CHLRE_01g001100v5, Uncharacterized protein in Chlamydomonas reinhardtii

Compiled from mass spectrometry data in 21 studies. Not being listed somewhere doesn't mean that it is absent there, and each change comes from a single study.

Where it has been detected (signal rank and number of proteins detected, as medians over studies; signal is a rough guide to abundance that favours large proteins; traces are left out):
cultured cells — #500 of 2600 (19 studies, middle half 390 to 580)

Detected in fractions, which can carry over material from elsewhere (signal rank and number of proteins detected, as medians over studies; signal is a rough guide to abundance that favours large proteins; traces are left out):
cultured cells, membranes — #180 of 1800 (1 study)
cultured cells, thylakoids — #400 of 2200 (1 study)

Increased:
high light for 24 h vs normal light, in Chlamydomonas reinhardtii cells grown photoautotrophically in TP medium (strains CC-124, CC-125 and CC-4375 IFT46::YFP): 1.6× (n=12)

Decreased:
very low CO2 (24 h) vs high CO2, in CP12 deletion mutant, in Chlamydomonas reinhardtii CC-4349 cells grown photoautotrophically: 1.5× (n=6)